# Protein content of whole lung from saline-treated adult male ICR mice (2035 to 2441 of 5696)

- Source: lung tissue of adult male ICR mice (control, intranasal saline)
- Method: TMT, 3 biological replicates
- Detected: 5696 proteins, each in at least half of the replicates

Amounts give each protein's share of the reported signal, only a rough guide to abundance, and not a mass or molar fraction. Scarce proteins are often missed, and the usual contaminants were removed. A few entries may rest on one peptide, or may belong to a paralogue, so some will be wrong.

| rank | gene | name | abundance (ppm) |
| --- | --- | --- | --- |
| 2035 | Tmod2 | Tropomodulin-2 | 98 |
| 2036 | Ocrl | Inositol polyphosphate 5-phosphatase OCRL | 98 |
| 2037 | Ctsb | Cathepsin B | 98 |
| 2038 | Ssbp1 | Single-stranded DNA-binding protein, mitochondrial | 98 |
| 2039 | Rtn1 | Reticulon-1 | 98 |
| 2040 | Iigp1 | Interferon-inducible GTPase 1 | 98 |
| 2041 | Afm | Afamin | 98 |
| 2042 | Ndufa2 | NADH dehydrogenase [ubiquinone] 1 alpha subcomplex subunit 2 | 98 |
| 2043 | Plpp3 | Phospholipid phosphatase 3 | 98 |
| 2044 | Smarcc1 | SWI/SNF complex subunit SMARCC1 | 98 |
| 2045 | Anp32b | Acidic leucine-rich nuclear phosphoprotein 32 family member B | 98 |
| 2046 | Uba5 | Ubiquitin-like modifier-activating enzyme 5 | 98 |
| 2047 | Sorbs1 | Sorbin and SH3 domain-containing protein 1 | 97 |
| 2048 | Rhot1 | Mitochondrial Rho GTPase 1 | 97 |
| 2049 | Pml | Protein PML | 97 |
| 2050 | Ndufv1 | NADH dehydrogenase [ubiquinone] flavoprotein 1, mitochondrial | 97 |
| 2051 | Osbpl3 | Oxysterol-binding protein-related protein 3 | 97 |
| 2052 | Pnkp | Bifunctional polynucleotide phosphatase/kinase | 97 |
| 2053 | Tmtc3 | Protein O-mannosyl-transferase TMTC3 | 97 |
| 2054 | Aox1 | Aldehyde oxidase 1 | 97 |
| 2055 | Pin1 | Peptidyl-prolyl cis-trans isomerase NIMA-interacting 1 | 97 |
| 2056 | Nans | N-acetylneuraminate-9-phosphate synthase | 97 |
| 2057 | Slc25a12 | Electrogenic aspartate/glutamate antiporter SLC25A12, mitochondrial | 97 |
| 2058 | Supt5h | Transcription elongation factor SPT5 | 97 |
| 2059 | Rtn3 | Reticulon-3 | 97 |
| 2060 | Cab39 | Calcium-binding protein 39 | 97 |
| 2061 | Tmcc3 | Transmembrane and coiled-coil domain protein 3 | 97 |
| 2062 | Acad10 | Acyl-CoA dehydrogenase family member 10 | 97 |
| 2063 | Cab39l | Calcium-binding protein 39-like | 97 |
| 2064 | Herc4 | Probable E3 ubiquitin-protein ligase HERC4 | 97 |
| 2065 | Top1 | DNA topoisomerase 1 | 96 |
| 2066 | Eif3l | Eukaryotic translation initiation factor 3 subunit L | 96 |
| 2067 | Ppp1r2 | Protein phosphatase inhibitor 2 | 96 |
| 2068 | Vps4a | Vacuolar protein sorting-associated protein 4A | 96 |
| 2069 | Lrp4 | Low-density lipoprotein receptor-related protein 4 | 96 |
| 2070 | Rnf213 | E3 ubiquitin-protein ligase RNF213 | 96 |
| 2071 | Hnmt | Histamine N-methyltransferase | 96 |
| 2072 | Pcyt1a | Choline-phosphate cytidylyltransferase A | 96 |
| 2073 | Gpd1 | Glycerol-3-phosphate dehydrogenase [NAD(+)], cytoplasmic | 96 |
| 2074 | Faf2 | FAS-associated factor 2 | 96 |
| 2075 | Dnajb11 | DnaJ homolog subfamily B member 11 | 96 |
| 2076 | Snx2 | Sorting nexin-2 | 96 |
| 2077 | Sp100 | Nuclear autoantigen Sp-100 | 96 |
| 2078 | Vps26a | Vacuolar protein sorting-associated protein 26A | 96 |
| 2079 | Triobp | TRIO and F-actin-binding protein | 96 |
| 2080 | Atp6v1c1 | V-type proton ATPase subunit C 1 | 96 |
| 2081 | Ppfibp1 | Liprin-beta-1 | 96 |
| 2082 | Ktn1 | Kinectin | 96 |
| 2083 | Kctd12 | BTB/POZ domain-containing protein KCTD12 | 96 |
| 2084 | Tcn2 | Transcobalamin-2 | 96 |
| 2085 | Arfgef2 | Brefeldin A-inhibited guanine nucleotide-exchange protein 2 | 95 |
| 2086 | Cyth3 | Cytohesin-3 | 95 |
| 2087 | Psma7 | Proteasome subunit alpha type-7 | 95 |
| 2088 | Dapk3 | Death-associated protein kinase 3 | 95 |
| 2089 | Eif2b4 | Translation initiation factor eIF2B subunit delta | 95 |
| 2090 | Plg | Plasminogen | 95 |
| 2091 | Ranbp2 | E3 SUMO-protein ligase RanBP2 | 95 |
| 2092 | Hyal2 | Hyaluronidase-2 | 95 |
| 2093 | Itga5 | Integrin alpha-5 | 95 |
| 2094 | Usp47 | Ubiquitin carboxyl-terminal hydrolase 47 | 95 |
| 2095 | Washc2 | WASH complex subunit 2 | 95 |
| 2096 | Erc1 | ELKS/Rab6-interacting/CAST family member 1 | 95 |
| 2097 | Daglb | Diacylglycerol lipase-beta | 95 |
| 2098 | Cers5 | Ceramide synthase 5 | 95 |
| 2099 | Slirp | SRA stem-loop-interacting RNA-binding protein, mitochondrial | 95 |
| 2100 | Apip | Methylthioribulose-1-phosphate dehydratase | 95 |
| 2101 | Ptbp3 | Polypyrimidine tract-binding protein 3 | 95 |
| 2102 | Nomo1 | BOS complex subunit NOMO1 | 94 |
| 2103 | Wdr11 | WD repeat-containing protein 11 | 94 |
| 2104 | Slc6a14 | Sodium- and chloride-dependent neutral and basic amino acid transporter B(0+) | 94 |
| 2105 | Pbdc1 | Protein PBDC1 | 94 |
| 2106 | Mettl26 | Methyltransferase-like 26 | 94 |
| 2107 | Plod1 | Procollagen-lysine,2-oxoglutarate 5-dioxygenase 1 | 94 |
| 2108 | Clint1 | Clathrin interactor 1 | 94 |
| 2109 | Snrnp40 | U5 small nuclear ribonucleoprotein 40 kDa protein | 94 |
| 2110 | Muc1 | Mucin-1 | 94 |
| 2111 | Stk38 | Serine/threonine-protein kinase 38 | 94 |
| 2112 | Cmpk2 | UMP-CMP kinase 2, mitochondrial | 94 |
| 2113 | Cops4 | COP9 signalosome complex subunit 4 | 94 |
| 2114 | Arsa | Arylsulfatase A | 94 |
| 2115 | Hsdl1 | Inactive hydroxysteroid dehydrogenase-like protein 1 | 94 |
| 2116 | Anpep | Aminopeptidase N | 94 |
| 2117 | Paip1 | Polyadenylate-binding protein-interacting protein 1 | 94 |
| 2118 | Mapkapk2 | MAP kinase-activated protein kinase 2 | 94 |
| 2119 | Ndufs8 | NADH dehydrogenase [ubiquinone] iron-sulfur protein 8, mitochondrial | 94 |
| 2120 | Rap1gds1 | Rap1 GTPase-GDP dissociation stimulator 1 | 94 |
| 2121 | Strip1 | Striatin-interacting protein 1 | 94 |
| 2122 | Casp3 | Caspase-3 | 94 |
| 2123 | Osbpl9 | Oxysterol-binding protein-related protein 9 | 94 |
| 2124 | Sugt1 | Protein SGT1 homolog | 94 |
| 2125 | Csnk1d | Casein kinase I isoform delta | 94 |
| 2126 | Arl3 | ADP-ribosylation factor-like protein 3 | 94 |
| 2127 | Rbm3 | RNA-binding protein 3 | 94 |
| 2128 | Cmbl | Carboxymethylenebutenolidase homolog | 94 |
| 2129 | Iars1 | Isoleucine--tRNA ligase, cytoplasmic | 94 |
| 2130 | Sntb2 | Beta-2-syntrophin | 94 |
| 2131 | C8g | Complement component C8 gamma chain | 94 |
| 2132 | Acot13 | Acyl-coenzyme A thioesterase 13 | 93 |
| 2133 | Pawr | PRKC apoptosis WT1 regulator protein | 93 |
| 2134 | Ca3 | Carbonic anhydrase 3 | 93 |
| 2135 | Gart | Trifunctional purine biosynthetic protein adenosine-3 | 93 |
| 2136 | Cox7a2l | Cytochrome c oxidase subunit 7A2-like, mitochondrial | 93 |
| 2137 | Vamp5 | Vesicle-associated membrane protein 5 | 93 |
| 2138 | Rbpms2 | RNA-binding protein with multiple splicing 2 | 93 |
| 2139 | Atp6v1d | V-type proton ATPase subunit D | 93 |
| 2140 | Ctsg | Cathepsin G | 93 |
| 2141 | Slfn5 | Schlafen family member 5 | 93 |
| 2142 | Atl2 | Atlastin-2 | 93 |
| 2143 | C5 | Complement C5 | 93 |
| 2144 | Specc1l | Cytospin-A | 93 |
| 2145 | Ndrg2 | Protein NDRG2 | 93 |
| 2146 | Bclaf1 | Bcl-2-associated transcription factor 1 | 93 |
| 2147 | Cdc42bpg | Serine/threonine-protein kinase MRCK gamma | 93 |
| 2148 | Txndc12 | Thioredoxin domain-containing protein 12 | 93 |
| 2149 | Auh | Methylglutaconyl-CoA hydratase, mitochondrial | 93 |
| 2150 | Wasl | Actin nucleation-promoting factor WASL | 93 |
| 2151 | Trap1 | Heat shock protein 75 kDa, mitochondrial | 92 |
| 2152 | Cdk14 | Cyclin-dependent kinase 14 | 92 |
| 2153 | Dlgap4 | Disks large-associated protein 4 | 92 |
| 2154 | Scyl1 | N-terminal kinase-like protein | 92 |
| 2155 | Aoc3 | Amine oxidase [copper-containing] 3 | 92 |
| 2156 | Nid2 | Nidogen-2 | 92 |
| 2157 | P3h1 | Prolyl 3-hydroxylase 1 | 92 |
| 2158 | Git1 | ARF GTPase-activating protein GIT1 | 92 |
| 2159 | Lama2 | Laminin subunit alpha-2 | 92 |
| 2160 | Tapbpl | Tapasin-related protein | 92 |
| 2161 | Ralbp1 | RalA-binding protein 1 | 92 |
| 2162 | Pdk3 | [Pyruvate dehydrogenase (acetyl-transferring)] kinase isozyme 3, mitochondrial | 92 |
| 2163 | Cyba | Cytochrome b-245 light chain | 92 |
| 2164 | Sgce | Epsilon-sarcoglycan | 92 |
| 2165 | H2-Q10 | H-2 class I histocompatibility antigen, Q10 alpha chain | 92 |
| 2166 | Api5 | Apoptosis inhibitor 5 | 92 |
| 2167 | Zc3h15 | Zinc finger CCCH domain-containing protein 15 | 92 |
| 2168 | Elovl1 | Very long chain fatty acid elongase 1 | 92 |
| 2169 | Unc45a | Protein unc-45 homolog A | 92 |
| 2170 | Mthfd1l | Monofunctional C1-tetrahydrofolate synthase, mitochondrial | 91 |
| 2171 | Abcf3 | ATP-binding cassette sub-family F member 3 | 91 |
| 2172 | Ubl3 | Ubiquitin-like protein 3 | 91 |
| 2173 | Suox | Sulfite oxidase, mitochondrial | 91 |
| 2174 | Dtna | Dystrobrevin alpha | 91 |
| 2175 | Acbd3 | Golgi resident protein GCP60 | 91 |
| 2176 | Ptk2 | Focal adhesion kinase 1 | 91 |
| 2177 | Ptpre | Receptor-type tyrosine-protein phosphatase epsilon | 91 |
| 2178 | Cpn2 | Carboxypeptidase N subunit 2 | 91 |
| 2179 | Atp6v0d1 | V-type proton ATPase subunit d 1 | 91 |
| 2180 | Sts | Steryl-sulfatase | 91 |
| 2181 | Skic3 | Superkiller complex protein 3 | 91 |
| 2182 | Nedd4l | E3 ubiquitin-protein ligase NEDD4-like | 91 |
| 2183 | Dlg1 | Disks large homolog 1 | 91 |
| 2184 | Tomm34 | Mitochondrial import receptor subunit TOM34 | 91 |
| 2185 | Tcof1 | Treacle protein | 91 |
| 2186 | Col6a5 | Collagen alpha-5(VI) chain | 91 |
| 2187 | Mrpl12 | Large ribosomal subunit protein bL12m | 91 |
| 2188 | Exoc3 | Exocyst complex component 3 | 91 |
| 2189 | Mmp9 | Matrix metalloproteinase-9 | 91 |
| 2190 | Eif2s3x | Eukaryotic translation initiation factor 2 subunit 3, X-linked | 91 |
| 2191 | Mfap1a | Microfibrillar-associated protein 1A | 90 |
| 2192 | Nup210 | Nuclear pore membrane glycoprotein 210 | 90 |
| 2193 | Rai14 | Ankycorbin | 90 |
| 2194 | Actr10 | Actin-related protein 10 | 90 |
| 2195 | Trip6 | Thyroid receptor-interacting protein 6 | 90 |
| 2196 | Washc1 | WASH complex subunit 1 | 90 |
| 2197 | Copg2 | Coatomer subunit gamma-2 | 90 |
| 2198 | Cyria | CYFIP-related Rac1 interactor A | 90 |
| 2199 | Uba6 | Ubiquitin-like modifier-activating enzyme 6 | 90 |
| 2200 | Pggt1b | Geranylgeranyl transferase type-1 subunit beta | 90 |
| 2201 | Topbp1 | DNA topoisomerase 2-binding protein 1 | 90 |
| 2202 | Phldb2 | Pleckstrin homology-like domain family B member 2 | 90 |
| 2203 | Prkch | Protein kinase C eta type | 90 |
| 2204 | Aimp2 | Aminoacyl tRNA synthase complex-interacting multifunctional protein 2 | 90 |
| 2205 | Gns | N-acetylglucosamine-6-sulfatase | 90 |
| 2206 | Timm13 | Mitochondrial import inner membrane translocase subunit Tim13 | 90 |
| 2207 | Brox | BRO1 domain-containing protein BROX | 90 |
| 2208 | Itm2b | Integral membrane protein 2B | 90 |
| 2209 | Fam136a | Protein FAM136A | 90 |
| 2210 | Nln | Neurolysin, mitochondrial | 90 |
| 2211 | Arhgap29 | Rho GTPase-activating protein 29 | 89 |
| 2212 | Tars1 | Threonine--tRNA ligase 1, cytoplasmic | 89 |
| 2213 | Ankrd44 | Serine/threonine-protein phosphatase 6 regulatory ankyrin repeat subunit B | 89 |
| 2214 | Ndufs7 | NADH dehydrogenase [ubiquinone] iron-sulfur protein 7, mitochondrial | 89 |
| 2215 | Jak1 | Tyrosine-protein kinase JAK1 | 89 |
| 2216 | Mpp1 | 55 kDa erythrocyte membrane protein | 89 |
| 2217 | Slc25a1 | Tricarboxylate transport protein, mitochondrial | 89 |
| 2218 | Lactb2 | Endoribonuclease LACTB2 | 89 |
| 2219 | Pld4 | 5'-3' exonuclease PLD4 | 89 |
| 2220 | Basp1 | Brain acid soluble protein 1 | 89 |
| 2221 | Evl | Ena/VASP-like protein | 89 |
| 2222 | Tram1 | Translocating chain-associated membrane protein 1 | 89 |
| 2223 | Irf3 | Interferon regulatory factor 3 | 89 |
| 2224 | Nsun2 | RNA cytosine C(5)-methyltransferase NSUN2 | 89 |
| 2225 | Necap2 | Adaptin ear-binding coat-associated protein 2 | 89 |
| 2226 | Dynll2 | Dynein light chain 2, cytoplasmic | 89 |
| 2227 | Cfl2 | Cofilin-2 | 89 |
| 2228 | Lsp1 | Lymphocyte-specific protein 1 | 89 |
| 2229 | Hexb | Beta-hexosaminidase subunit beta | 89 |
| 2230 | Nagk | N-acetyl-D-glucosamine kinase | 89 |
| 2231 | Pros1 | Vitamin K-dependent protein S | 89 |
| 2232 | Sec63 | Translocation protein SEC63 homolog | 89 |
| 2233 | Gpr4 | G-protein coupled receptor 4 | 89 |
| 2234 | Mt-Cyb | Cytochrome b | 89 |
| 2235 | Rasgrp2 | RAS guanyl-releasing protein 2 | 89 |
| 2236 | Saa1 | Serum amyloid A-1 protein | 89 |
| 2237 | B2m | Beta-2-microglobulin | 88 |
| 2238 | Gale | UDP-glucose 4-epimerase | 88 |
| 2239 | Wdr48 | WD repeat-containing protein 48 | 88 |
| 2240 | Rpn2 | Dolichyl-diphosphooligosaccharide--protein glycosyltransferase subunit 2 | 88 |
| 2241 | Cfap20 | Cilia- and flagella-associated protein 20 | 88 |
| 2242 | Fbp1 | Fructose-1,6-bisphosphatase 1 | 88 |
| 2243 | Dnaja1 | DnaJ homolog subfamily A member 1 | 88 |
| 2244 | Dnajc5 | DnaJ homolog subfamily C member 5 | 88 |
| 2245 | Usp9x | Ubiquitin carboxyl-terminal hydrolase 9X | 88 |
| 2246 | Tomm40 | Mitochondrial import receptor subunit TOM40 homolog | 88 |
| 2247 | Celf2 | CUGBP Elav-like family member 2 | 88 |
| 2248 | Gzma | Granzyme A | 88 |
| 2249 | Ipo4 | Importin-4 | 88 |
| 2250 | Dhrs7b | Dehydrogenase/reductase SDR family member 7B | 88 |
| 2251 | Rimoc1 | RAB7A-interacting MON1-CCZ1 complex subunit 1 | 88 |
| 2252 | Akt3 | RAC-gamma serine/threonine-protein kinase | 88 |
| 2253 | Ppp2r5a | Serine/threonine-protein phosphatase 2A 56 kDa regulatory subunit alpha isoform | 88 |
| 2254 | Pde3a | cGMP-inhibited 3',5'-cyclic phosphodiesterase 3A | 88 |
| 2255 | Ccdc12 | Coiled-coil domain-containing protein 12 | 88 |
| 2256 | Cul4b | Cullin-4B | 88 |
| 2257 | Marveld1 | MARVEL domain-containing protein 1 | 88 |
| 2258 | Caskin2 | Caskin-2 | 88 |
| 2259 | Efemp1 | EGF-containing fibulin-like extracellular matrix protein 1 | 88 |
| 2260 | Arl8b | ADP-ribosylation factor-like protein 8B | 88 |
| 2261 | Snx1 | Sorting nexin-1 | 88 |
| 2262 | Exoc1 | Exocyst complex component 1 | 88 |
| 2263 | Ddx21 | Nucleolar RNA helicase 2 | 87 |
| 2264 | Tspan7 | Tetraspanin-7 | 87 |
| 2265 | Eea1 | Early endosome antigen 1 | 87 |
| 2266 | Lrrc47 | Leucine-rich repeat-containing protein 47 | 87 |
| 2267 | Bst2 | Bone marrow stromal antigen 2 | 87 |
| 2268 | Sumo1 | Small ubiquitin-related modifier 1 | 87 |
| 2269 | Slc8a1 | Sodium/calcium exchanger 1 | 87 |
| 2270 | Pigs | GPI-anchor transamidase component PIGS | 87 |
| 2271 | Myo18a | Unconventional myosin-XVIIIa | 87 |
| 2272 | Zc3hav1 | Zinc finger CCCH-type antiviral protein 1 | 87 |
| 2273 | Ap3d1 | AP-3 complex subunit delta-1 | 87 |
| 2274 | P2rx4 | P2X purinoceptor 4 | 87 |
| 2275 | Tmco1 | Calcium load-activated calcium channel | 87 |
| 2276 | Eif3c | Eukaryotic translation initiation factor 3 subunit C | 87 |
| 2277 | Cwc22 | Pre-mRNA-splicing factor CWC22 homolog | 87 |
| 2278 | Btf3 | Transcription factor BTF3 | 87 |
| 2279 | Rsl1d1 | Ribosomal L1 domain-containing protein 1 | 87 |
| 2280 | Il1rap | Interleukin-1 receptor accessory protein | 87 |
| 2281 | Pfdn1 | Prefoldin subunit 1 | 86 |
| 2282 | Gbe1 | 1,4-alpha-glucan-branching enzyme | 86 |
| 2283 | Sms | Spermine synthase | 86 |
| 2284 | Hk2 | Hexokinase-2 | 86 |
| 2285 | Rabif | Guanine nucleotide exchange factor MSS4 | 86 |
| 2286 | Ctsa | Lysosomal protective protein | 86 |
| 2287 | Col18a1 | Collagen alpha-1(XVIII) chain | 86 |
| 2288 | Pepd | Xaa-Pro dipeptidase | 86 |
| 2289 | Cybb | NADPH oxidase 2 | 86 |
| 2290 | Dpy30 | Protein dpy-30 homolog | 86 |
| 2291 | Prkce | Protein kinase C epsilon type | 86 |
| 2292 | Trim16 | Tripartite motif-containing protein 16 | 86 |
| 2293 | Rhob | Rho-related GTP-binding protein RhoB | 86 |
| 2294 | Atp5mg | ATP synthase F(0) complex subunit g, mitochondrial | 86 |
| 2295 | Nudt16 | U8 snoRNA-decapping enzyme | 86 |
| 2296 | Snrnp200 | U5 small nuclear ribonucleoprotein 200 kDa helicase | 85 |
| 2297 | Snap29 | Synaptosomal-associated protein 29 | 85 |
| 2298 | Nploc4 | Nuclear protein localization protein 4 homolog | 85 |
| 2299 | Scrn3 | Secernin-3 | 85 |
| 2300 | Cdc23 | Cell division cycle protein 23 homolog | 85 |
| 2301 | Uchl3 | Ubiquitin carboxyl-terminal hydrolase isozyme L3 | 85 |
| 2302 | Stxbp3 | Syntaxin-binding protein 3 | 85 |
| 2303 | Fntb | Protein farnesyltransferase subunit beta | 85 |
| 2304 | Stat1 | Signal transducer and activator of transcription 1 | 85 |
| 2305 | Vipas39 | Spermatogenesis-defective protein 39 homolog | 85 |
| 2306 | Cops6 | COP9 signalosome complex subunit 6 | 85 |
| 2307 | Smu1 | WD40 repeat-containing protein SMU1 | 85 |
| 2308 | Phf5a | PHD finger-like domain-containing protein 5A | 85 |
| 2309 | Wdr81 | WD repeat-containing protein 81 | 85 |
| 2310 | Mpst | 3-mercaptopyruvate sulfurtransferase | 85 |
| 2311 | Tbcd | Tubulin-specific chaperone D | 85 |
| 2312 | Egfr | Epidermal growth factor receptor | 85 |
| 2313 | Gdpd1 | Lysophospholipase D GDPD1 | 85 |
| 2314 | Ttr | Transthyretin | 85 |
| 2315 | Ttc38 | Tetratricopeptide repeat protein 38 | 85 |
| 2316 | Rpl22 | Large ribosomal subunit protein eL22 | 85 |
| 2317 | Col4a4 | Collagen alpha-4(IV) chain | 85 |
| 2318 | Gap43 | Neuromodulin | 85 |
| 2319 | Rcn2 | Reticulocalbin-2 | 85 |
| 2320 | Naga | Alpha-N-acetylgalactosaminidase | 85 |
| 2321 | Tpp2 | Tripeptidyl-peptidase 2 | 85 |
| 2322 | Tmed9 | Transmembrane emp24 domain-containing protein 9 | 85 |
| 2323 | Trappc11 | Trafficking protein particle complex subunit 11 | 84 |
| 2324 | Dpf2 | Zinc finger protein ubi-d4 | 84 |
| 2325 | Lancl1 | Glutathione S-transferase LANCL1 | 84 |
| 2326 | Gdi1 | Rab GDP dissociation inhibitor alpha | 84 |
| 2327 | Dnaja4 | DnaJ homolog subfamily A member 4 | 84 |
| 2328 | Sp3 | Transcription factor Sp3 | 84 |
| 2329 | Ttc1 | Tetratricopeptide repeat protein 1 | 84 |
| 2330 | Psmb7 | Proteasome subunit beta type-7 | 84 |
| 2331 | Eogt | EGF domain-specific O-linked N-acetylglucosamine transferase | 84 |
| 2332 | Dock6 | Dedicator of cytokinesis protein 6 | 84 |
| 2333 | Esyt2 | Extended synaptotagmin-2 | 84 |
| 2334 | Reps1 | RalBP1-associated Eps domain-containing protein 1 | 84 |
| 2335 | Mccc2 | Methylcrotonoyl-CoA carboxylase beta chain, mitochondrial | 84 |
| 2336 | Rcc2 | Protein RCC2 | 84 |
| 2337 | Cirbp | Cold-inducible RNA-binding protein | 84 |
| 2338 | Dnmt1 | DNA (cytosine-5)-methyltransferase 1 | 84 |
| 2339 | Cpt2 | Carnitine O-palmitoyltransferase 2, mitochondrial | 84 |
| 2340 | Serpina6 | Corticosteroid-binding globulin | 84 |
| 2341 | Klc1 | Kinesin light chain 1 | 84 |
| 2342 | Gpt | Alanine aminotransferase 1 | 84 |
| 2343 | Tes | Testin | 84 |
| 2344 | Gcdh | Glutaryl-CoA dehydrogenase, mitochondrial | 84 |
| 2345 | Psmb8 | Proteasome subunit beta type-8 | 84 |
| 2346 | Oplah | 5-oxoprolinase | 84 |
| 2347 | Rps27 | Small ribosomal subunit protein eS27 | 84 |
| 2348 | Cpb2 | Carboxypeptidase B2 | 84 |
| 2349 | Txnrd1 | Thioredoxin reductase 1, cytoplasmic | 84 |
| 2350 | Crocc2 | Ciliary rootlet coiled-coil protein 2 | 84 |
| 2351 | Cisd1 | CDGSH iron-sulfur domain-containing protein 1 | 83 |
| 2352 | Dis3 | Exosome complex exonuclease RRP44 | 83 |
| 2353 | Pklr | Pyruvate kinase PKLR | 83 |
| 2354 | Ube2g1 | Ubiquitin-conjugating enzyme E2 G1 | 83 |
| 2355 | Chmp2b | Charged multivesicular body protein 2b | 83 |
| 2356 | Epb42 | Protein 4.2 | 83 |
| 2357 | Dhrs4 | Dehydrogenase/reductase SDR family member 4 | 83 |
| 2358 | Sumo3 | Small ubiquitin-related modifier 3 | 83 |
| 2359 | Acaca | Acetyl-CoA carboxylase 1 | 83 |
| 2360 | Lrpap1 | Alpha-2-macroglobulin receptor-associated protein | 83 |
| 2361 | Dpt | Dermatopontin | 83 |
| 2362 | Rap2a | Ras-related protein Rap-2a | 83 |
| 2363 | Ano10 | Anoctamin-10 | 83 |
| 2364 | Flnc | Filamin-C | 83 |
| 2365 | H2-Eb1 | H-2 class II histocompatibility antigen, E-S beta chain | 83 |
| 2366 | Dapk2 | Death-associated protein kinase 2 | 83 |
| 2367 | Lrrk2 | Leucine-rich repeat serine/threonine-protein kinase 2 | 83 |
| 2368 | Vac14 | Protein VAC14 homolog | 83 |
| 2369 | Ctsl | Procathepsin L | 83 |
| 2370 | Rap1a | Ras-related protein Rap-1A | 83 |
| 2371 | Vsnl1 | Visinin-like protein 1 | 83 |
| 2372 | Rpl10 | Large ribosomal subunit protein uL16 | 83 |
| 2373 | Arhgap17 | Rho GTPase-activating protein 17 | 83 |
| 2374 | Sar1a | Small COPII coat GTPase SAR1A | 83 |
| 2375 | Pip5k1c | Phosphatidylinositol 4-phosphate 5-kinase type-1 gamma | 83 |
| 2376 | Psip1 | PC4 and SFRS1-interacting protein | 83 |
| 2377 | Qsox1 | Sulfhydryl oxidase 1 | 82 |
| 2378 | Akap13 | A-kinase anchor protein 13 | 82 |
| 2379 | Pgm3 | Phosphoacetylglucosamine mutase | 82 |
| 2380 | Rab6a | Ras-related protein Rab-6A | 82 |
| 2381 | Pld3 | 5'-3' exonuclease PLD3 | 82 |
| 2382 | Rab32 | Ras-related protein Rab-32 | 82 |
| 2383 | Mrc1 | Macrophage mannose receptor 1 | 82 |
| 2384 | Srgap2 | SLIT-ROBO Rho GTPase-activating protein 2 | 82 |
| 2385 | Bzw2 | eIF5-mimic protein 1 | 82 |
| 2386 | Lzic | Protein LZIC | 82 |
| 2387 | Zmat2 | Zinc finger matrin-type protein 2 | 82 |
| 2388 | Prkar2b | cAMP-dependent protein kinase type II-beta regulatory subunit | 82 |
| 2389 | Tollip | Toll-interacting protein | 82 |
| 2390 | Arfgap3 | ADP-ribosylation factor GTPase-activating protein 3 | 82 |
| 2391 | Ifi205a | Interferon-activable protein 205-A | 82 |
| 2392 | Aup1 | Lipid droplet-regulating VLDL assembly factor AUP1 | 82 |
| 2393 | Dock7 | Dedicator of cytokinesis protein 7 | 82 |
| 2394 | Celf1 | CUGBP Elav-like family member 1 | 82 |
| 2395 | Sh3glb2 | Endophilin-B2 | 82 |
| 2396 | Mfap2 | Microfibrillar-associated protein 2 | 82 |
| 2397 | Pls1 | Plastin-1 | 82 |
| 2398 | Abcf1 | ATP-binding cassette sub-family F member 1 | 82 |
| 2399 | C8a | Complement component C8 alpha chain | 82 |
| 2400 | Fmr1 | Fragile X messenger ribonucleoprotein 1 | 82 |
| 2401 | Itga2b | Integrin alpha-IIb | 81 |
| 2402 | Tcea1 | Transcription elongation factor A protein 1 | 81 |
| 2403 | Ppp5c | Serine/threonine-protein phosphatase 5 | 81 |
| 2404 | Scamp1 | Secretory carrier-associated membrane protein 1 | 81 |
| 2405 | Ago1 | Protein argonaute-1 | 81 |
| 2406 | Ilkap | Integrin-linked kinase-associated serine/threonine phosphatase 2C | 81 |
| 2407 | Hbb-bh1 | Hemoglobin subunit beta-H1 | 81 |
| 2408 | Acot7 | Cytosolic acyl coenzyme A thioester hydrolase | 81 |
| 2409 | Sftpc | Surfactant protein C | 81 |
| 2410 | Znf326 | DBIRD complex subunit ZNF326 | 81 |
| 2411 | Yap1 | Transcriptional coactivator YAP1 | 81 |
| 2412 | As3mt | Arsenite methyltransferase | 81 |
| 2413 | Hectd3 | E3 ubiquitin-protein ligase HECTD3 | 81 |
| 2414 | Tubb1 | Tubulin beta-1 chain | 81 |
| 2415 | Dock9 | Dedicator of cytokinesis protein 9 | 81 |
| 2416 | Reps2 | RalBP1-associated Eps domain-containing protein 2 | 81 |
| 2417 | Itsn2 | Intersectin-2 | 81 |
| 2418 | Scfd1 | Sec1 family domain-containing protein 1 | 81 |
| 2419 | Xab2 | Pre-mRNA-splicing factor SYF1 | 81 |
| 2420 | Mtnd1 | NADH-ubiquinone oxidoreductase chain 1 | 81 |
| 2421 | Phpt1 | 14 kDa phosphohistidine phosphatase | 81 |
| 2422 | Mix23 | Protein MIX23 | 81 |
| 2423 | Rbm22 | Pre-mRNA-splicing factor RBM22 | 81 |
| 2424 | Sun2 | SUN domain-containing protein 2 | 81 |
| 2425 | Trappc12 | Trafficking protein particle complex subunit 12 | 80 |
| 2426 | Ppm1b | Protein phosphatase 1B | 80 |
| 2427 | Fkbp15 | FK506-binding protein 15 | 80 |
| 2428 | Ppp1r12b | Protein phosphatase 1 regulatory subunit 12B | 80 |
| 2429 | Man2c1 | Alpha-mannosidase 2C1 | 80 |
| 2430 | Ap1m1 | AP-1 complex subunit mu-1 | 80 |
| 2431 | Cbl | E3 ubiquitin-protein ligase CBL | 80 |
| 2432 | Nostrin | Nostrin | 80 |
| 2433 | Mtmr12 | Myotubularin-related protein 12 | 80 |
| 2434 | Pon3 | Serum paraoxonase/lactonase 3 | 80 |
| 2435 | Golga5 | Golgin subfamily A member 5 | 80 |
| 2436 | Col12a1 | Collagen alpha-1(XII) chain | 80 |
| 2437 | Lamtor3 | Ragulator complex protein LAMTOR3 | 80 |
| 2438 | Cfdp1 | Craniofacial development protein 1 | 80 |
| 2439 | Serpina3f | Serine protease inhibitor A3F | 80 |
| 2440 | Cyrib | CYFIP-related Rac1 interactor B | 80 |
| 2441 | Luc7l2 | Putative RNA-binding protein Luc7-like 2 | 80 |